Title: Bordetella pertussis hisE, Phosphoribosyl-ATP pyrophosphatase

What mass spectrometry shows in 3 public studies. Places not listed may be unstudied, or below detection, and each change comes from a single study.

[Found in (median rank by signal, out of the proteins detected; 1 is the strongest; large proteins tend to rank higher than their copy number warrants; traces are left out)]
- cultured cells: #980 of 1900 (2 studies, 700 to 1300)

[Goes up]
- hfq deletion vs wild type, both in iron-depleted medium, in Bordetella pertussis Tohama I cultured in Steiner-Scholte medium: 13× (n=4)
- iron-depleted vs iron-replete medium, hfq mutant, in Bordetella pertussis Tohama I cultured in Steiner-Scholte medium: 13× (n=4)